## Rattus norvegicus Sodium/potassium/calcium exchanger 2 (Slc24a2)

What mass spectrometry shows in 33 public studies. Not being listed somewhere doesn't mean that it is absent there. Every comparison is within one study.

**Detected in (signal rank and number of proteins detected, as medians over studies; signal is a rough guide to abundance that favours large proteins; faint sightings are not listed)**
neocortex | #1200 of 3300 (1 study)
brain | #1300 of 3400 (6 studies, 1100 to 1700)
hippocampus | #1500 of 4400 (9 studies, middle half 1200 to 1600)
lateral septum | #1400 of 3800 (1 study)
spinal cord | #2100 of 5500 (4 studies, 1200 to 3100)
cerebral cortex | #2000 of 3900 (1 study)
cerebellum molecular layer | #2400 of 5100 (1 study)
frontal cortex | #2700 of 5800 (2 studies, 2000 to 3300)
neurointermediate lobe of pituitary | #3400 of 7400 (2 studies, 2600 to 4300)
INS-1E cells | #4200 of 10000 (1 study)
trigeminal ganglion | #3200 of 4800 (1 study)

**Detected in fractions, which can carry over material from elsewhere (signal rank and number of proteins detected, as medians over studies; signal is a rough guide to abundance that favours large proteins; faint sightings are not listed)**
cortical neurons, cell surface | #81 of 830 (1 study)
brain, synaptic vesicles | #330 of 2300 (2 studies, 230 to 430)
hippocampus, synaptoneurosomes | #850 of 3800 (1 study)
INS-1E cells, membranes | #2700 of 9300 (1 study)

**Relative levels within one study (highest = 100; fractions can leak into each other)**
fractions of INS-1E cells: membranes 100, whole 47, nucleus 27

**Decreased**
NHE6 knockout vs wild type, in hippocampus of 8.5-month-old male rats: 1.3× (n=7)
thapsigargin 200 nM (24 h) vs untreated, in rat INS-1E insulinoma cells: 1.4× (n=2)

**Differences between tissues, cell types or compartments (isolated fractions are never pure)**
synaptic vesicle fraction vs synaptosome fraction, in Rattus norvegicus brain: 3.3× higher (n=3)
membrane fraction vs total lysate, in Rattus norvegicus INS-1E cells: 1.5× higher (n=3)
nucleus vs total lysate, in Rattus norvegicus INS-1E cells: 1.7× lower (n=3)
liver vs brain, in Rattus norvegicus: quantified only in brain (n=8, technical repeats)